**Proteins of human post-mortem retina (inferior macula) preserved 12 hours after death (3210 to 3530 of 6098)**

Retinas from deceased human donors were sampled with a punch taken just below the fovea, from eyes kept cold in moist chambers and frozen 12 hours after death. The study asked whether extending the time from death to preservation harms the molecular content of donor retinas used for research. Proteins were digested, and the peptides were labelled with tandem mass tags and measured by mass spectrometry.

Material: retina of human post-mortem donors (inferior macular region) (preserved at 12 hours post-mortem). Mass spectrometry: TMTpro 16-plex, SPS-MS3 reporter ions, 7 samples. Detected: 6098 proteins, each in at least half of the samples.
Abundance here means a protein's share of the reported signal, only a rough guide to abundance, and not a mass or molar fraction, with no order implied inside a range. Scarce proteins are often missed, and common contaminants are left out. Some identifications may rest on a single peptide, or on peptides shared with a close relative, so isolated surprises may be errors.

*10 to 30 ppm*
Gene name,Name
A1BG,Alpha-1B-glycoprotein
AAMDC,Mth938 domain-containing protein
AARSD1,Alanyl-tRNA editing protein Aarsd1
ABCB8,Mitochondrial potassium channel ATP-binding subunit
ABCF3,ATP-binding cassette sub-family F member 3
ABHD12,Lysophosphatidylserine lipase ABHD12
ABHD6,Monoacylglycerol lipase ABHD6
ABI1,Abl interactor 1
ACHE,Acetylcholinesterase
ACSL4,Long-chain-fatty-acid--CoA ligase 4
AGAP1,"Arf-GAP with GTPase, ANK repeat and PH domain-containing protein 1"
AHCTF1,Protein ELYS
ALDH18A1,Delta-1-pyrroline-5-carboxylate synthase
AMACR,Alpha-methylacyl-CoA racemase
ANO10,Anoctamin-10
AP3S1,AP-3 complex subunit sigma-1
APBA1,Amyloid-beta A4 precursor protein-binding family A member 1
APCS,Serum amyloid P-component
APOB,Apolipoprotein B-100
AQR,RNA helicase aquarius
ARF1,ADP-ribosylation factor 1
ARFGEF2,Brefeldin A-inhibited guanine nucleotide-exchange protein 2
ARHGAP26,Rho GTPase-activating protein 26
ARHGDIB,Rho GDP-dissociation inhibitor 2
ARHGEF7,Rho guanine nucleotide exchange factor 7
ARL8A,ADP-ribosylation factor-like protein 8A
ARPIN,Arpin
ARPP19,cAMP-regulated phosphoprotein 19
ATL2,Atlastin-2
ATP2B3,Plasma membrane calcium-transporting ATPase 3
ATP6V1G1,V-type proton ATPase subunit G 1
B4GAT1,"Beta-1,4-glucuronyltransferase 1"
BCAN,Brevican core protein
BRIX1,Ribosome biogenesis protein BRX1 homolog
BTF3,Transcription factor BTF3
C2orf49,Ashwin
CAMSAP3,Calmodulin-regulated spectrin-associated protein 3
CAND2,Cullin-associated NEDD8-dissociated protein 2
CAPN7,Calpain-7
CASP3,Caspase-3
CBARP,Voltage-dependent calcium channel beta subunit-associated regulatory protein
CCDC12,Coiled-coil domain-containing protein 12
CCDC134,Coiled-coil domain-containing protein 134
CCDC51,Mitochondrial potassium channel
CCNY,Cyclin-Y
CD82,CD82 antigen
CEND1,Cell cycle exit and neuronal differentiation protein 1
CEP170,Centrosomal protein of 170 kDa
CHMP1A,Charged multivesicular body protein 1a
CHMP3,Charged multivesicular body protein 3
CISD3,"CDGSH iron-sulfur domain-containing protein 3, mitochondrial"
CNBP,CCHC-type zinc finger nucleic acid binding protein
CNIH4,Protein cornichon homolog 4
CNOT2,CCR4-NOT transcription complex subunit 2
CNOT7,CCR4-NOT transcription complex subunit 7
CNPY4,Protein canopy homolog 4
COG1,Conserved oligomeric Golgi complex subunit 1
COG2,Conserved oligomeric Golgi complex subunit 2
COL4A4,Collagen alpha-4(IV) chain
COL9A2,Collagen alpha-2(IX) chain
COX20,"Cytochrome c oxidase assembly protein COX20, mitochondrial"
CPQ,Carboxypeptidase Q
CRTAC1,Cartilage acidic protein 1
CSTF2,Cleavage stimulation factor subunit 2
CTNND2,Catenin delta-2
CTPS1,CTP synthase 1
CWC27,Spliceosome-associated protein CWC27 homolog
CYTH1,Cytohesin-1
DAD1,Dolichyl-diphosphooligosaccharide--protein glycosyltransferase subunit DAD1
DCTN6,Dynactin subunit 6
DDHD2,Triacylglycerol hydrolase DDHD2
DDX24,ATP-dependent RNA helicase DDX24
DHRS4,Dehydrogenase/reductase SDR family member 4
DHX38,Pre-mRNA-splicing factor ATP-dependent RNA helicase PRP16
DIP2C,Disco-interacting protein 2 homolog C
DMAC2L,"ATP synthase subunit s, mitochondrial"
DNAJA3,"DnaJ homolog subfamily A member 3, mitochondrial"
DNAJC16,DnaJ homolog subfamily C member 16
DNAJC19,Mitochondrial import inner membrane translocase subunit TIM14
EIF4ENIF1,Eukaryotic translation initiation factor 4E transporter
ELAVL2,ELAV-like protein 2
ELMO2,Engulfment and cell motility protein 2
ELP2,Elongator complex protein 2
EPS8,Epidermal growth factor receptor kinase substrate 8
ERC1,ELKS/Rab6-interacting/CAST family member 1
EXOC6B,Exocyst complex component 6B
F2,Prothrombin
FAM107B,Protein FAM107B
FAM91A1,Protein FAM91A1
FBP1,"Fructose-1,6-bisphosphatase 1"
FHIP2A,FHF complex subunit HOOK interacting protein 2A
FIP1L1,Pre-mRNA 3'-end-processing factor FIP1
FYN,Tyrosine-protein kinase Fyn
GABRB2,Gamma-aminobutyric acid receptor subunit beta-2
GBP1,Guanylate-binding protein 1
GDAP1L1,Ganglioside-induced differentiation-associated protein 1-like 1
GLIPR2,Golgi-associated plant pathogenesis-related protein 1
GNG5B,Guanine nucleotide-binding protein G(I)/G(S)/G(O) subunit gamma-5B
GNL3,Guanine nucleotide-binding protein-like 3
GOLGA1,Golgin subfamily A member 1
GPKOW,G-patch domain and KOW motifs-containing protein
GPSM1,G-protein-signaling modulator 1
GRSF1,G-rich sequence factor 1
GSDME,Gasdermin-E
GULP1,PTB domain-containing engulfment adapter protein 1
HABP4,Intracellular hyaluronan-binding protein 4
HAX1,HCLS1-associated protein X-1
HDDC3,"Guanosine-3',5'-bis(diphosphate) 3'-pyrophosphohydrolase MESH1"
HEATR5B,HEAT repeat-containing protein 5B
HEPACAM,Hepatic and glial cell adhesion molecule
HEXA,Beta-hexosaminidase subunit alpha
HIKESHI,Protein Hikeshi
HLTF,Helicase-like transcription factor
HOOK3,Protein Hook homolog 3
HYCC2,Hyccin 2
IFIT5,Interferon-induced protein with tetratricopeptide repeats 5
IGBP1,Immunoglobulin-binding protein 1
IGHG3,Immunoglobulin heavy constant gamma 3
IGHM,Immunoglobulin heavy constant mu
IGKV3-20,Immunoglobulin kappa variable 3-20
IGKV4-1,Immunoglobulin kappa variable 4-1
IGSF9B,Protein turtle homolog B
INPP5A,Inositol polyphosphate-5-phosphatase A
INTS10,Integrator complex subunit 10
IPO13,Importin-13
IRGQ,Immunity-related GTPase family Q protein
ISYNA1,Inositol-3-phosphate synthase 1
ITIH5,Inter-alpha-trypsin inhibitor heavy chain H5
KDM4B,Lysine-specific demethylase 4B
KIFAP3,Kinesin-associated protein 3
KIN,DNA/RNA-binding protein KIN17
KLHL41,Kelch-like protein 41
KPNA1,Importin subunit alpha-5
KPNA6,Importin subunit alpha-7
KRI1,Protein KRI1 homolog
KYAT1,Kynurenine--oxoglutarate transaminase 1
LCP1,Plastin-2
LETMD1,LETM1 domain-containing protein 1
LIMCH1,LIM and calponin homology domains-containing protein 1
LMAN2L,VIP36-like protein
LRRC8A,Volume-regulated anion channel subunit LRRC8A
LUC7L,Putative RNA-binding protein Luc7-like 1
LYRM4,LYR motif-containing protein 4
LYRM9,LYR motif-containing protein 9
MAGI1,"Membrane-associated guanylate kinase, WW and PDZ domain-containing protein 1"
MAGI3,"Membrane-associated guanylate kinase, WW and PDZ domain-containing protein 3"
MAP3K5,Mitogen-activated protein kinase kinase kinase 5
MAP7D1,MAP7 domain-containing protein 1
MAPK14,Mitogen-activated protein kinase 14
MARCKSL1,MARCKS-related protein
MARK1,Serine/threonine-protein kinase MARK1
MCCC1,"Methylcrotonoyl-CoA carboxylase subunit alpha, mitochondrial"
ME3,"NADP-dependent malic enzyme, mitochondrial"
METTL16,RNA N(6)-adenosine-methyltransferase METTL16
METTL26,Methyltransferase-like 26
MFAP1,Microfibrillar-associated protein 1
MFF,Mitochondrial fission factor
MIA2,Melanoma inhibitory activity protein 2
MMGT1,ER membrane protein complex subunit 5
MOCS3,Adenylyltransferase and sulfurtransferase MOCS3
MRPL12,Large ribosomal subunit protein bL12m
MRPL4,Large ribosomal subunit protein uL4m
MRPL45,Large ribosomal subunit protein mL45
MRPS15,Small ribosomal subunit protein uS15m
MRPS17,Small ribosomal subunit protein uS17m
MSMO1,Methylsterol monooxygenase 1
MTMR1,Phosphatidylinositol-3-phosphate phosphatase MTMR1
MYBBP1A,Myb-binding protein 1A
NAGA,Alpha-N-acetylgalactosaminidase
NANS,N-acetylneuraminate-9-phosphate synthase
NAT14,Probable N-acetyltransferase 14
NCS1,Neuronal calcium sensor 1
NDUFV3,"NADH dehydrogenase [ubiquinone] flavoprotein 3, mitochondrial"
NF1,Neurofibromin
NHEJ1,Non-homologous end-joining factor 1
NHP2,H/ACA ribonucleoprotein complex subunit 2
NME7,Nucleoside diphosphate kinase homolog 7
NOL4,Nucleolar protein 4
NUB1,NEDD8 ultimate buster 1
NUDT15,Nucleotide triphosphate diphosphatase NUDT15
NUDT9,"ADP-ribose pyrophosphatase, mitochondrial"
NXN,Nucleoredoxin
OSBPL6,Oxysterol-binding protein-related protein 6
OTX2,Homeobox protein OTX2
PBRM1,Protein polybromo-1
PCDH1,Protocadherin-1
PDCD10,Programmed cell death protein 10
PDCL,Phosducin-like protein
PDZD8,PDZ domain-containing protein 8
PHF10,PHD finger protein 10
PHKB,Phosphorylase b kinase regulatory subunit beta
PI4K2A,Phosphatidylinositol 4-kinase type 2-alpha
PIK3C3,Phosphatidylinositol 3-kinase catalytic subunit type 3
PIK3CA,"Phosphatidylinositol 4,5-bisphosphate 3-kinase catalytic subunit alpha isoform"
PISD,"Phosphatidylserine decarboxylase proenzyme, mitochondrial"
PITPNC1,Cytoplasmic phosphatidylinositol transfer protein 1
PKN2,Serine/threonine-protein kinase N2
PLPP3,Phospholipid phosphatase 3
PLTP,Phospholipid transfer protein
PMM1,Phosphomannomutase 1
POLR2D,DNA-directed RNA polymerase II subunit RPB4
POP7,Ribonuclease P protein subunit p20
PPAT,Amidophosphoribosyltransferase
PPFIA1,Liprin-alpha-1
PPM1F,Protein phosphatase 1F
PPM1L,Protein phosphatase 1L
PPP1R2,Protein phosphatase inhibitor 2
PPP3CB,Serine/threonine-protein phosphatase 2B catalytic subunit beta isoform
PPP4R2,Serine/threonine-protein phosphatase 4 regulatory subunit 2
PPP4R3A,Serine/threonine-protein phosphatase 4 regulatory subunit 3A
PRKAA1,5'-AMP-activated protein kinase catalytic subunit alpha-1
PRPF38B,Pre-mRNA-splicing factor 38B
PRPSAP1,Phosphoribosyl pyrophosphate synthase-associated protein 1
PRRC2C,Protein PRRC2C
PRTFDC1,Phosphoribosyltransferase domain-containing protein 1
PRUNE1,Exopolyphosphatase PRUNE1
PRUNE2,Protein prune homolog 2
PSMB8,Proteasome subunit beta type-8
PTN,Pleiotrophin
PTPMT1,Phosphatidylglycerophosphatase and protein-tyrosine phosphatase 1
PTPRA,Receptor-type tyrosine-protein phosphatase alpha
QRICH1,Transcriptional regulator QRICH1
RAB4A,Ras-related protein Rab-4A
RAB8A,Ras-related protein Rab-8A
RAB9A,Ras-related protein Rab-9A
RANBP1,Ran-specific GTPase-activating protein
RAP1GAP2,Rap1 GTPase-activating protein 2
RAPGEF2,Rap guanine nucleotide exchange factor 2
RARS2,"Probable arginine--tRNA ligase, mitochondrial"
RASAL2,Ras GTPase-activating protein nGAP
RCC2,Protein RCC2
RFC5,Replication factor C subunit 5
RFK,Riboflavin kinase
RFTN1,Raftlin
RGS3,Regulator of G-protein signaling 3
RHOC,Rho-related GTP-binding protein RhoC
RIMOC1,RAB7A-interacting MON1-CCZ1 complex subunit 1
RIPOR1,Rho family-interacting cell polarization regulator 1
RNF123,E3 ubiquitin-protein ligase RNF123
RNF14,E3 ubiquitin-protein ligase RNF14
RPE,Ribulose-phosphate 3-epimerase
RPH3A,Rabphilin-3A
RPL38,Large ribosomal subunit protein eL38
RRP12,RRP12-like protein
RWDD1,RWD domain-containing protein 1
SAMD7,Sterile alpha motif domain-containing protein 7
SCAMP3,Secretory carrier-associated membrane protein 3
SCGN,Secretagogin
SEC23IP,SEC23-interacting protein
SEC61B,Protein transport protein Sec61 subunit beta
SEPTIN10,Septin-10
SERPINH1,Serpin H1
SFXN4,Sideroflexin-4
SHOC2,Leucine-rich repeat protein SHOC-2
SHPK,Sedoheptulokinase
SIRT3,"NAD-dependent protein deacetylase sirtuin-3, mitochondrial"
SLC12A6,Solute carrier family 12 member 6
SLC24A2,Sodium/potassium/calcium exchanger 2
SLC25A23,Mitochondrial adenyl nucleotide antiporter SLC25A23
SLC27A1,Long-chain fatty acid transport protein 1
SLC35B2,Adenosine 3'-phospho 5'-phosphosulfate transporter 1
SLC6A6,Sodium- and chloride-dependent taurine transporter
SLC8A3,Sodium/calcium exchanger 3
SMARCA4,SWI/SNF-related matrix-associated actin-dependent regulator of chromatin subfamily A member 4
SMPD3,Sphingomyelin phosphodiesterase 3
SNAP29,Synaptosomal-associated protein 29
SNX29,Sorting nexin-29
SNX3,Sorting nexin-3
SNX9,Sorting nexin-9
SORT1,Sortilin
SPCS3,Signal peptidase complex subunit 3
SRGAP2,SLIT-ROBO Rho GTPase-activating protein 2
SRPK1,SRSF protein kinase 1
STAU2,Double-stranded RNA-binding protein Staufen homolog 2
STRN,Striatin
SUGP1,SURP and G-patch domain-containing protein 1
SUN1,SUN domain-containing protein 1
SURF1,Surfeit locus protein 1
SYNJ2BP,Synaptojanin-2-binding protein
TAF9,Transcription initiation factor TFIID subunit 9
TAMM41,"Phosphatidate cytidylyltransferase, mitochondrial"
TANGO2,Transport and Golgi organization protein 2 homolog
TBC1D17,TBC1 domain family member 17
TBC1D9B,TBC1 domain family member 9B
TBK1,Serine/threonine-protein kinase TBK1
TMEM109,Voltage-gated monoatomic cation channel TMEM109
TMEM47,Transmembrane protein 47
TMF1,TATA element modulatory factor
TRAPPC12,Trafficking protein particle complex subunit 12
TRAPPC13,Trafficking protein particle complex subunit 13
TRIO,Triple functional domain protein
TRIP12,E3 ubiquitin-protein ligase TRIP12
TSPAN3,Tetraspanin-3
TTYH1,Protein tweety homolog 1
TUBGCP3,Gamma-tubulin complex component 3
TUSC2,Tumor suppressor candidate 2
UBE2Z,Ubiquitin-conjugating enzyme E2 Z
UBQLN4,Ubiquilin-4
UBR5,E3 ubiquitin-protein ligase UBR5
UBXN1,UBX domain-containing protein 1
UBXN7,UBX domain-containing protein 7
UGDH,UDP-glucose 6-dehydrogenase
UQCC1,Ubiquinol-cytochrome c reductase complex assembly factor 1
UQCC2,Ubiquinol-cytochrome c reductase complex assembly factor 2
USP15,Ubiquitin carboxyl-terminal hydrolase 15
VMA21,Vacuolar ATPase assembly integral membrane protein VMA21
VPS33B,Vacuolar protein sorting-associated protein 33B
VPS4B,Vacuolar protein sorting-associated protein 4B
VPS8,Vacuolar protein sorting-associated protein 8 homolog
VWF,von Willebrand factor
WDFY1,WD repeat and FYVE domain-containing protein 1
WDR41,WD repeat-containing protein 41
XPO4,Exportin-4
YARS2,"Tyrosine--tRNA ligase, mitochondrial"
YBX3,Y-box-binding protein 3
YJU2,Splicing factor YJU2
ZC3H14,Zinc finger CCCH domain-containing protein 14
ZMPSTE24,CAAX prenyl protease 1 homolog
ZNF687,Zinc finger protein 687
ZYG11B,Protein zyg-11 homolog B
ZYX,Zyxin